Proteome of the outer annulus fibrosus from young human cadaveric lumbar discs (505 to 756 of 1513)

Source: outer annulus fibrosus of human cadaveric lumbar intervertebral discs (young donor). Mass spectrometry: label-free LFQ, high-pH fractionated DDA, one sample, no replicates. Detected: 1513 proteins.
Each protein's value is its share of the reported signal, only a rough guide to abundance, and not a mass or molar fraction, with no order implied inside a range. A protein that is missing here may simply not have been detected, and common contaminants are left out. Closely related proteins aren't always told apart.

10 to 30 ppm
A1BG (Alpha-1B-glycoprotein)
ACADVL (Very long-chain specific acyl-CoA dehydrogenase, mitochondrial)
ACP1 (Low molecular weight phosphotyrosine protein phosphatase)
ADH1B/ADH1A (All-trans-retinol dehydrogenase [NAD(+)] ADH1B)
ADH5 (Alcohol dehydrogenase class-3)
AGL (Glycogen debranching enzyme)
AGRN (Agrin)
AKR1C3 (Aldo-keto reductase family 1 member C3)
ALDH9A1 (4-trimethylaminobutyraldehyde dehydrogenase)
ANGPTL4 (Angiopoietin-related protein 4)
ANGPTL5 (Angiopoietin-related protein 5)
ANKRD2 (Ankyrin repeat domain-containing protein 2)
ANOS1 (Anosmin-1)
ANXA7 (Annexin A7)
APOB (Apolipoprotein B-100)
APOC3 (Apolipoprotein C-III)
APOC4 (Apolipoprotein C-IV)
APOE (Apolipoprotein E)
ARPC2 (Actin-related protein 2/3 complex subunit 2)
ARPC4 (Actin-related protein 2/3 complex subunit 4)
ARPC5 (Actin-related protein 2/3 complex subunit 5)
ASPH (Aspartyl/asparaginyl beta-hydroxylase)
ATAD3B/ATAD3A/ATAD3C (ATPase family AAA domain-containing protein 3B)
B3GNT7 (UDP-GlcNAc:betaGal beta-1,3-N-acetylglucosaminyltransferase 7)
BIN1 (Myc box-dependent-interacting protein 1)
BPGM (Bisphosphoglycerate mutase)
BSG (Basigin)
C1QA (Complement C1q subcomponent subunit A)
C1QTNF5 (Complement C1q tumor necrosis factor-related protein 5)
C7 (Complement component C7)
C8G (Complement component C8 gamma chain)
CANX (Calnexin)
CAPNS1 (Calpain small subunit 1)
CAPZA1 (F-actin-capping protein subunit alpha-1)
CAT (Catalase)
CAVIN3 (Caveolae-associated protein 3)
CCN5 (CCN family member 5)
CCT3 (T-complex protein 1 subunit gamma)
CCT5 (T-complex protein 1 subunit epsilon)
CD47 (Leukocyte surface antigen CD47)
CD59 (CD59 glycoprotein)
CD81 (CD81 antigen)
CDH13 (Cadherin-13)
CFHR2 (Complement factor H-related protein 2)
CHADL (Chondroadherin-like protein)
CHI3L1 (Chitinase-3-like protein 1)
CHI3L2 (Chitinase-3-like protein 2)
CHRD (Chordin)
CHST14 (Carbohydrate sulfotransferase 14)
CHST6 (Carbohydrate sulfotransferase 6)
CKAP4 (Cytoskeleton-associated protein 4)
CLIC4 (Chloride intracellular channel protein 4)
CLTC (Clathrin heavy chain 1)
CNN1 (Calponin-1)
COL16A1 (Collagen alpha-1(XVI) chain)
COL4A1 (Collagen alpha-1(IV) chain)
COL7A1 (Collagen alpha-1(VII) chain)
COL8A1 (Collagen alpha-1(VIII) chain)
COPA (Coatomer subunit alpha)
CPN1 (Carboxypeptidase N catalytic chain)
CPNE3 (Copine-3)
CPXM2 (Inactive carboxypeptidase-like protein X2)
CRIP2 (Cysteine-rich protein 2)
CSRP3 (Cysteine and glycine-rich protein 3)
CTNNA1 (Catenin alpha-1)
CTSB (Cathepsin B)
CTSC (Dipeptidyl peptidase 1)
CTSS (Cathepsin S)
CYB5R3 (NADH-cytochrome b5 reductase 3)
DARS1 (Aspartate--tRNA ligase, cytoplasmic)
DBI (Acyl-CoA-binding protein)
DBNL (Drebrin-like protein)
DDAH2 (Putative hydrolase DDAH2)
DDX17 (Probable ATP-dependent RNA helicase DDX17)
DDX39B/DDX39A (Spliceosome RNA helicase DDX39B)
DEK (Protein DEK)
DHX9 (ATP-dependent RNA helicase A)
DKK1 (Dickkopf-related protein 1)
DKK3 (Dickkopf-related protein 3)
DNAJC3 (DnaJ homolog subfamily C member 3)
DPYD (Dihydropyrimidine dehydrogenase [NADP(+)])
ECM1 (Extracellular matrix protein 1)
EEF1B2 (Elongation factor 1-beta)
EHD1 (EH domain-containing protein 1)
EIF4E (Eukaryotic translation initiation factor 4E)
ENPP1 (Ectonucleotide pyrophosphatase/phosphodiesterase family member 1)
EPB41L2 (Band 4.1-like protein 2)
ERP44 (Endoplasmic reticulum resident protein 44)
ESD (S-formylglutathione hydrolase)
EZR (Ezrin)
F12 (Coagulation factor XII)
FABP5 (Fatty acid-binding protein 5)
FAM162A (Protein FAM162A)
FAM98B (Protein FAM98B)
FBLN5 (Fibulin-5)
FBN2 (Fibrillin-2)
FKBP3 (Peptidyl-prolyl cis-trans isomerase FKBP3)
FLNB (Filamin-B)
FUS/TAF15 (RNA-binding protein FUS)
GDF6 (Growth/differentiation factor 6)
GDI1 (Rab GDP dissociation inhibitor alpha)
GNG12 (Guanine nucleotide-binding protein G(I)/G(S)/G(O) subunit gamma-12)
GOT1 (Aspartate aminotransferase, cytoplasmic)
GOT2 (Aspartate aminotransferase, mitochondrial)
GPC1 (Glypican-1)
GSTO1 (Glutathione S-transferase omega-1)
H1-10 (Histone H1.10)
H3-3A (Histone H3.3)
HADHA (Trifunctional enzyme subunit alpha, mitochondrial)
HDGF (Hepatoma-derived growth factor)
HMCN1 (Hemicentin-1)
HNRNPA1/HNRNPA1L2 (Heterogeneous nuclear ribonucleoprotein A1)
HNRNPC (Heterogeneous nuclear ribonucleoproteins C1/C2)
HNRNPD (Heterogeneous nuclear ribonucleoprotein D0)
HNRNPH1 (Heterogeneous nuclear ribonucleoprotein H)
HNRNPM (Heterogeneous nuclear ribonucleoprotein M)
HNRNPR (Heterogeneous nuclear ribonucleoprotein R)
HNRNPU (Heterogeneous nuclear ribonucleoprotein U)
HP1BP3 (Heterochromatin protein 1-binding protein 3)
HPR (Haptoglobin-related protein)
IGFBP6 (Insulin-like growth factor-binding protein 6)
IGHD (Immunoglobulin delta heavy chain)
IGHV3-23 (Immunoglobulin heavy variable 3-23)
IGKV1-6/IGKV1-17 (Immunoglobulin kappa variable 1-6)
IGLV6-57 (Immunoglobulin lambda variable 6-57)
IMMT (MICOS complex subunit MIC60)
ISLR (Immunoglobulin superfamily containing leucine-rich repeat protein)
ITGB5 (Integrin beta-5)
ITGBL1 (Integrin beta-like protein 1)
ITIH6 (Inter-alpha-trypsin inhibitor heavy chain H6)
KLKB1 (Plasma kallikrein)
LAMP1 (Lysosome-associated membrane glycoprotein 1)
LAMTOR5 (Ragulator complex protein LAMTOR5)
LAP3 (Cytosol aminopeptidase)
LCP1 (Plastin-2)
LPL (Lipoprotein lipase)
LRRC15 (Leucine-rich repeat-containing protein 15)
MAP4 (Microtubule-associated protein 4)
MARCKS (Myristoylated alanine-rich C-kinase substrate)
MBL2 (Mannose-binding protein C)
MFAP2 (Microfibrillar-associated protein 2)
MIA (Melanoma-derived growth regulatory protein)
MMP19 (Matrix metalloproteinase-19)
MPO (Myeloperoxidase)
MPST (3-mercaptopyruvate sulfurtransferase)
MYH11 (Myosin-11)
MYH3 (Myosin-3)
MYH4 (Myosin-4)
MYL6B (Myosin light chain 6B)
MYL9 (Myosin regulatory light polypeptide 9)
MYO1C (Unconventional myosin-Ic)
MYOF (Myoferlin)
NNMT (Nicotinamide N-methyltransferase)
OLFML3 (Olfactomedin-like protein 3)
PAM (Peptidyl-glycine alpha-amidating monooxygenase)
PAPSS2 (Bifunctional 3'-phosphoadenosine 5'-phosphosulfate synthase 2)
PCBP1 (Poly(rC)-binding protein 1)
PDCD6 (Programmed cell death protein 6)
PFKL (ATP-dependent 6-phosphofructokinase, liver type)
PGD (6-phosphogluconate dehydrogenase, decarboxylating)
PLIN4 (Perilipin-4)
PLXDC2 (Plexin domain-containing protein 2)
POSTN (Periostin)
PPBP (Platelet basic protein)
PPIC (Peptidyl-prolyl cis-trans isomerase C)
PPP2R1A (Serine/threonine-protein phosphatase 2A 65 kDa regulatory subunit A alpha isoform)
PPP3CA (Protein phosphatase 3 catalytic subunit alpha)
PRDX4 (Peroxiredoxin-4)
PREP (Prolyl endopeptidase)
PRKCSH (Glucosidase 2 subunit beta)
PRPH (Peripherin)
PRTN3 (Myeloblastin)
PSMB5 (Proteasome subunit beta type-5)
PSMD1 (26S proteasome non-ATPase regulatory subunit 1)
PTGDS (Prostaglandin-H2 D-isomerase)
PXYLP1 (2-phosphoxylose phosphatase 1)
PYGL (Glycogen phosphorylase, liver form)
RAB11B/RAB11A (Ras-related protein Rab-11B)
RAB2A/RAB2B (Ras-related protein Rab-2A)
RAB6A/RAB6B (Ras-related protein Rab-6A)
RAB7A (Ras-related protein Rab-7a)
RAC1/RAC2/RAC3 (Ras-related C3 botulinum toxin substrate 1)
RACK1 (Small ribosomal subunit protein RACK1)
RAN (GTP-binding nuclear protein Ran)
RNPEP (Aminopeptidase B)
RPL15 (Large ribosomal subunit protein eL15)
RPL17 (Large ribosomal subunit protein uL22)
RPL18 (Large ribosomal subunit protein eL18)
RPL22 (Large ribosomal subunit protein eL22)
RPL27A (Large ribosomal subunit protein uL15)
RPL4 (Large ribosomal subunit protein uL4)
RPL7 (Large ribosomal subunit protein uL30)
RPL7A (Large ribosomal subunit protein eL8)
RPLP0/RPLP0P6 (Large ribosomal subunit protein uL10)
RPN1 (Dolichyl-diphosphooligosaccharide--protein glycosyltransferase subunit 1)
RPS14 (Small ribosomal subunit protein uS11)
RPS16 (Small ribosomal subunit protein uS9)
RPS17 (Small ribosomal subunit protein eS17)
RPS18 (Small ribosomal subunit protein uS13)
RPS20 (Small ribosomal subunit protein uS10)
RPS25 (Small ribosomal subunit protein eS25)
RPS28 (Small ribosomal subunit protein eS28)
RPS4X (Small ribosomal subunit protein eS4, X isoform)
RPS9 (Small ribosomal subunit protein uS4)
RPSA (Small ribosomal subunit protein uS2)
RRBP1 (Ribosome-binding protein 1)
S100A11 (Protein S100-A11)
S100A9 (Protein S100-A9)
SAMHD1 (Deoxynucleoside triphosphate triphosphohydrolase SAMHD1)
SCIN (Scinderin)
SCRG1 (Scrapie-responsive protein 1)
SCUBE3 (Signal peptide, CUB and EGF-like domain-containing protein 3)
SELENBP1 (Methanethiol oxidase)
SEMA3B (Semaphorin-3B)
SEPTIN7 (Septin-7)
SERPINB1 (Leukocyte elastase inhibitor)
SERPINB6 (Serpin B6)
SF3B3 (Splicing factor 3B subunit 3)
SFPQ (Splicing factor, proline- and glutamine-rich)
SFRP4 (Secreted frizzled-related protein 4)
SH3BGRL3 (SH3 domain-binding glutamic acid-rich-like protein 3)
SHBG (Sex hormone-binding globulin)
SLC25A6 (ADP/ATP translocase 3)
SLC2A1 (Solute carrier family 2, facilitated glucose transporter member 1)
SMU1 (WD40 repeat-containing protein SMU1)
SND1 (Staphylococcal nuclease domain-containing protein 1)
SPP1 (Osteopontin)
SPTA1 (Spectrin alpha chain, erythrocytic 1)
SPTB (Spectrin beta chain, erythrocytic)
SRI (Sorcin)
SRPX (Sushi repeat-containing protein SRPX)
SRSF2 (Serine/arginine-rich splicing factor 2)
SSB (Lupus La protein)
SSBP1 (Single-stranded DNA-binding protein, mitochondrial)
ST13/ST13P5/ST13P4 (Hsc70-interacting protein)
SYNM (Synemin)
TGM2 (Protein-glutamine gamma-glutamyltransferase 2)
THY1 (Thy-1 membrane glycoprotein)
TIMP3 (Metalloproteinase inhibitor 3)
TLN1 (Talin-1)
TNFAIP6 (Tumor necrosis factor-inducible gene 6 protein)
TNNC2 (Troponin C, skeletal muscle)
TNNI1 (Troponin I, slow skeletal muscle)
TNNT1 (Troponin T, slow skeletal muscle)
TNNT3 (Troponin T, fast skeletal muscle)
TPPP3 (Tubulin polymerization-promoting protein family member 3)
TSN (Translin)
VASN (Vasorin)
VAT1 (Synaptic vesicle membrane protein VAT-1 homolog)
WDR1 (WD repeat-containing protein 1)
YBX1 (Y-box-binding protein 1)
YWHAB (14-3-3 protein beta/alpha)